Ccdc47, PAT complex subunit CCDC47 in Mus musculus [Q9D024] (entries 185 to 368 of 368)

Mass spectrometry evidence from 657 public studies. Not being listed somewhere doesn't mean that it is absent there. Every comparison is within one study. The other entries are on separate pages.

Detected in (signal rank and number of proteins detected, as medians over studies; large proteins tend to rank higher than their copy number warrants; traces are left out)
- epididymal white adipose tissue	#2100 of 6200 (3 studies, 870 to 3900)
- Ba/F3 cells	#1900 of 4900 (3 studies, 1700 to 2600)
- cecum	#1700 of 4200 (1 study)
- bone marrow-derived macrophages (Mus musculus with Mycobacterium avium)	#1300 of 2100 (1 study)
- neural stem cells	#1700 of 4000 (3 studies, 1100 to 2800)
- cortical cultures (Mus musculus with Human alphaherpesvirus 1)	#1700 of 4100 (1 study)
- cortical cultures	#1800 of 4200 (1 study)
- C2C12 cells	#2200 of 6100 (2 studies, 2100 to 2300)
- quadriceps muscle	#1800 of 4000 (3 studies, 1200 to 2700)
- monocytic MDSCs	#1200 of 1900 (1 study)
- alveolar macrophages	#1800 of 4000 (1 study)
- anterior presomitic mesoderm	#2400 of 7500 (1 study)
- head	#2100 of 5800 (1 study)
- MutuDC cells	#2300 of 6400 (1 study)
- triceps brachii muscle	#1300 of 2000 (1 study)
- preCFU-E bone marrow progenitors	#1900 of 4400 (1 study)
- mIMCD-3 cells	#2000 of 5100 (2 studies, 790 to 3300)
- bone marrow pro/pre-B cells	#1900 of 4200 (1 study)
- gastruloids	#2000 of 5000 (1 study)
- brainstem	#2000 of 5000 (2 studies, 2000 to 2100)
- Hoxb8-FL cells	#1500 of 2600 (1 study)
- posterior presomitic mesoderm	#2500 of 7400 (1 study)
- skeletal muscle	#1700 of 3300 (13 studies, middle half 1200 to 1900)
- activated CD4+ T cells	#2000 of 4600 (2 studies, 1700 to 2300)
- kidney medullary cells	#1900 of 4200 (1 study)
- skin	#2200 of 5500 (2 studies, 1800 to 2600)
- renal proximal tubule cells	#1300 of 2000 (1 study)
- preMegE bone marrow progenitors	#1900 of 4200 (1 study)
- AML cells	#2200 of 5600 (1 study)
- Hepa 1-6 cells	#2300 of 6100 (2 studies, 2300 to 2400)
- E0771 cells	#2300 of 6000 (1 study)
- round spermatids	#2300 of 6100 (2 studies, 1600 to 3100)
- pre-B cells	#1700 of 3100 (1 study)
- blastocyst	#2000 of 4400 (3 studies, 2000 to 2300)
- pluripotent stem cells	#2500 of 7000 (1 study)
- spermatogonia	#2300 of 5900 (2 studies, 1900 to 2700)
- prefrontal cortex	#2300 of 5600 (4 studies, 2100 to 2800)
- spleen	#2500 of 6600 (11 studies, middle half 2000 to 2800)
- tibialis anterior muscle	#1500 of 2400 (2 studies, 1100 to 1900)
- superior mesenteric artery	#1500 of 2400 (1 study)
- cerebellum	#2400 of 6000 (7 studies, 2000 to 4500)
- cerebral cortex	#2300 of 5600 (12 studies, middle half 1800 to 2600)
- inhibitory forebrain neurons	#1900 of 3800 (1 study)
- 3T3-L1 adipocytes	#1700 of 3000 (1 study)
- lens	#1700 of 3100 (2 studies, 1500 to 1900)
- forepaw	#1900 of 3500 (1 study)
- retina	#2100 of 4600 (8 studies, middle half 1700 to 2300)
- somites	#2700 of 7500 (1 study)
- embryonic stem cells	#2200 of 5000 (24 studies, middle half 1600 to 2500)
- heart	#2100 of 4300 (24 studies, middle half 1700 to 2400)
- oocytes and preimplantation embryos	#1600 of 2600 (1 study)
- left atrium	#2300 of 5300 (2 studies, 1700 to 2900)
- brain	#2400 of 5800 (33 studies, middle half 1700 to 2800)
- blood basophils	#2000 of 3700 (1 study)
- AML12 cells	#2100 of 4100 (3 studies, 1100 to 2200)
- hippocampus	#2300 of 5100 (24 studies, middle half 2100 to 2600)
- heart infarct border zone	#1700 of 2900 (1 study)
- colon (Mus musculus with Citrobacter rodentium)	#2200 of 4700 (1 study)
- striatum	#2600 of 6500 (5 studies, 2200 to 3400)
- MEF cells	#2300 of 5100 (1 study)
- frontal cortex	#2400 of 5400 (2 studies, 2200 to 2600)
- synovial fluid cells	#1800 of 3100 (1 study)
- brown adipose tissue	#2200 of 4700 (8 studies, middle half 1800 to 2300)
- circle of Willis	#2100 of 4000 (1 study)
- cardiac outflow tract	#2600 of 6200 (1 study)
- naive CD8+ T cells	#2300 of 4700 (2 studies, 1100 to 3500)
- sciatic nerve	#2800 of 6700 (4 studies, 930 to 3500)
- late 1-cell embryo	#2500 of 5200 (2 studies, 2400 to 2700)
- nucleus pulposus	#2300 of 4300 (1 study)
- right ventricle	#2500 of 4900 (3 studies, 1600 to 2500)
- MII oocytes	#2500 of 5200 (2 studies, 2400 to 2700)
- right atrium	#2600 of 5500 (2 studies, 1800 to 3400)
- embryo	#2600 of 5400 (2 studies, 2100 to 3200)
- hippocampal graft (Homo sapiens with Mus musculus)	#3200 of 7600 (1 study)
- spinal cord	#2100 of 3300 (3 studies, 1900 to 2800)
- left ventricle	#2600 of 4900 (4 studies, 1700 to 2900)
- late 2-cell embryo	#2700 of 5200 (2 studies, 2600 to 2800)
- cortex	#2400 of 4200 (1 study)
- adipose tissue	#3000 of 6500 (1 study)
- bone marrow	#3300 of 7600 (2 studies, 3200 to 3400)
- large intestine	#3200 of 7300 (1 study)
- activated splenocytes	#2700 of 5000 (1 study)
- back skin	#2300 of 3600 (1 study)
- gonadal adipose tissue	#3100 of 6400 (1 study)
- subcutaneous white adipose tissue	#3000 of 6100 (3 studies, 2900 to 3400)
- blood myeloid cells	#3100 of 6000 (1 study)
- testis	#3200 of 6600 (6 studies, 2100 to 3900)
- neuroblastoma tumor	#3600 of 8200 (2 studies, 3000 to 4300)
- Hoxb8-derived neutrophils	#2600 of 3900 (1 study)
- dentate gyrus granule cell layer	#2500 of 3700 (1 study)
- corpus callosum	#3000 of 5100 (2 studies, 2500 to 3500)
- Hoxb8 progenitor cells	#2900 of 4800 (1 study)
- aorta	#2800 of 4400 (3 studies, 2400 to 2900)
- iKras PDAC cells	#3100 of 5100 (1 study)
- hypothalamus	#4100 of 6700 (4 studies, 2700 to 4500)
- mini-oocytes	#4100 of 6000 (1 study)

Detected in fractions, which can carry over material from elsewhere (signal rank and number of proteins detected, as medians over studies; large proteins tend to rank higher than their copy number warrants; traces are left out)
- GT1-7 cells, mitochondria	#150 of 3400 (1 study)
- GT1-7 cells, light organelle pellet	#230 of 3500 (1 study)
- B16-F10 cells, protein aggregates	#150 of 1400 (1 study)
- intestine, integral membranes	#220 of 1900 (1 study)
- liver, nuclear extract	#410 of 6500 (1 study)
- kidney, integral membranes	#230 of 1700 (1 study)
- lung, integral membranes	#300 of 2200 (1 study)
- neocortex, polysomes	#300 of 2000 (1 study)
- spleen, integral membranes	#320 of 2200 (1 study)
- kidney, nuclear extract	#580 of 7200 (1 study)
- primary hepatocytes, insoluble fraction	#320 of 2200 (1 study)
- embryonic stem cells, cell surface	#240 of 1000 (1 study)
- M1 myeloid leukemia cells, cell surface	#240 of 990 (1 study)
- brain, pericentric heterochromatin	#430 of 2800 (1 study)
- kidney, extracted fraction	#380 of 2300 (1 study)
- embryonic stem cells, nucleus	#700 of 6700 (1 study)
- skeletal muscle, integral membranes	#310 of 1100 (1 study)
- urinary bladder, integral membranes	#420 of 1800 (1 study)
- heart, membranes	#760 of 4900 (1 study)
- cerebral cortex, synaptosomes	#760 of 4800 (1 study)
- embryonic fibroblasts, membranes	#730 of 3700 (1 study)
- liver, membranes	#720 of 3500 (1 study)
- hippocampus, synaptosomes	#880 of 4800 (1 study)
- lung, nuclear extract	#1100 of 7400 (1 study)
- brown adipose tissue, mitochondria	#860 of 4300 (1 study)
- brain microvessels, microvascular fragments	#1300 of 9100 (1 study)
- bone marrow, membranes	#1300 of 8500 (1 study)
- liver, mitochondria	#640 of 2200 (3 studies, 460 to 710)
- liver, post-nuclear supernatant	#900 of 3800 (1 study)
- pluripotent stem cells, chromatin	#1100 of 5600 (1 study)
- brain, membranes	#980 of 4300 (2 studies, 920 to 1000)
- hepatic stellate cells, membranes	#960 of 3900 (1 study)
- pancreas, soluble fraction	#990 of 4000 (1 study)
- liver, cytoplasm	#1300 of 6600 (1 study)
- lung, extracellular vesicles	#970 of 3600 (1 study)
- gastrocnemius muscle, soluble fraction	#1100 of 4300 (1 study)
- T-cell blasts, exosomes	#1000 of 3500 (1 study)
- cortical neuron soma, soma	#1400 of 5800 (1 study)
- inferior colliculus, synaptosome-enriched P2 fraction	#1200 of 4700 (1 study)
- heart left ventricle, soluble fraction	#1100 of 3800 (1 study)
- C2C12 cells, nucleus	#1400 of 5800 (1 study)
- cerebral cortex, synaptoneurosomes	#1800 of 8600 (1 study)
- small intestinal epithelial cells, membranes	#1700 of 6400 (1 study)

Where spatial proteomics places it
- endoplasmic reticulum and golgi apparatus	E14TG2a cells
- endoplasmic reticulum	cortical neurons

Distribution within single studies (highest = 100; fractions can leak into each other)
- liver 100, kidney 58, brain 37
- lung 100, kidney 52, spleen 25, thymus 24
- blastocyst 100, late 1-cell embryo 66, MII oocytes 65, late 2-cell embryo 57, down to morula 39
- brain pericentric heterochromatin 100, liver pericentric heterochromatin 25, brain nucleus 15, liver nucleus 7
- microglia 100, cultured microglia 57, BV-2 cells 30
- liver 100, kidney 71, brain 40
- dorsal spinal cord 100, dorsal root ganglion 88, paw skin 50, sciatic nerve 29
- fractions of neural stem cells: nucleus 100, whole 61, cytosol 20
- fractions of 4T1 cells: 2800 g pellet 100, blebbisomes 66, large extracellular vesicles 25, motile vesicles 18, down to small extracellular vesicles 2

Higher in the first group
- cytoplasmic fraction of bone marrow cells from INR leukemic mice co-cultured with bone marrow endothelial cells | Compound 27 Elovl1 inhibitor (5 days) vs vehicle | 1.8-fold (n=3)
- C2C12 mouse myotubes | sorafenib vs DMSO | 2.1-fold (n=3)
- primary CD4+ T cells from mice transduced with an empty vector | CD3/CD28 activation for 48 h vs non-stimulated, empty vector | 1.8-fold (n=4)
- mouse embryonic fibroblasts and early iPSC colonies during reprogramming with Yamanaka factors | CYLD-deficient vs wild-type, day 3 of reprogramming | 1.6-fold (n=3)
- mouse embryonic stem cell-derived gastruloids | 72 h vs 0 h | 1.6-fold (n=3)
- leukemia stem cell-enriched GFP+Kit+ bone marrow cells from mice transplanted with LSK cells transduced with an oncogene | AML1-ETO-driven vs MLL-AF9-driven leukemia | 1.9-fold (n=4)
- mitochondria isolated from liver of adult C3H/HeJ mice | DEN-induced tumor vs nontumor tissue of DEN-treated mice | 1.7-fold (n=9)
- liver of Ldlr-deficient mice | high-fat diet vs regular chow diet, 6 months | 1.7-fold (n=6)
- neocortex lysate of CD-1 mice | E15.5 vs E14 | 2-fold (n=3)
- mouse NIH-3T3 fibroblasts | valinomycin with oleic acid vs valinomycin alone | 1.6-fold (n=3)

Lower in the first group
- NP-40 soluble fraction of left ventricles of 14-17 week old mice | Rbm20 P635L knock-in vs wild type | 1.4-fold (n=6)
- sorted male germ cells from mouse testis | round spermatids vs late diplotene spermatocytes | 1.8-fold (n=3)

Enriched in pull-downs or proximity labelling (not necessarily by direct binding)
- streptavidin pull-downs of V5-FZD4-BioID from mouse bEnd.3 brain endothelial cells vs streptavidin pull-downs of GFP-BioID from mouse bEnd.3 brain endothelial cells | FZD4-BioID pull-down vs GFP-BioID pull-down | 2.7-fold (n=2)
- anti-FLAG pull-downs from Atg7 knockout mouse embryonic fibroblasts | ATG7(2) pull-down vs empty vector pull-down | 2.5-fold (n=3)
- TurboID streptavidin pull-downs from mouse embryonic fibroblast cells | TurboID pull-down vs general negative control | 2.3-fold (n=5)

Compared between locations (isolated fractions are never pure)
- extracellular vesicles from mouse 4T1 breast cancer cells | MoVes vs small EVs | 9.1-fold higher (n=3)
- extracellular vesicles from mouse 4T1 breast cancer cells | MoVes vs large EVs | 1.7-fold lower (n=3)
- Mus musculus | brain capillary fraction vs whole brain lysate | 2.3-fold higher (n=4)
- Mus musculus | isolated brain endothelial cells vs full brain tissue | 2.3-fold higher (n=4)
- Mus musculus | GFP-positive interneurons vs GFP-negative cells, both from sham mice | 2.2-fold lower (n=6)
- Mus musculus | kidney vs brain | 1.6-fold higher (n=2)
- Mus musculus | kidney vs brain | 1.8-fold higher (n=2)
- Mus musculus nuclear extract | kidney vs liver, ZT7 | 1.8-fold lower (n=3)
- Mus musculus nuclear extract | kidney vs liver, ZT10 | 1.8-fold lower (n=3)
- Mus musculus | liver vs brain | 2.7-fold higher (n=2)
- Mus musculus | liver vs brain | 2.5-fold higher (n=2)
- Mus musculus | lung vs kidney | 1.7-fold higher (n=3)
- Mus musculus nuclear extract | lung vs liver, ZT7 | 4-fold lower (n=3)
- Mus musculus nuclear extract | lung vs liver, ZT10 | 2.5-fold lower (n=3)
- mouse neural stem cells | nucleus vs whole cell input | 1.5-fold higher (n=4)
- mouse neural stem cells | nucleus vs cytosol | 4.8-fold higher (n=4)
- Mus musculus | epithelial cell-enriched fraction vs whole jejunum tissue | 2.3-fold lower (n=9)
- Mus musculus T-cell blasts | exosomes vs parental cell lysate | 3-fold lower (n=3)
- Mus musculus T-cell blasts | exosomes vs parental cell lysate | 2.8-fold higher (n=3)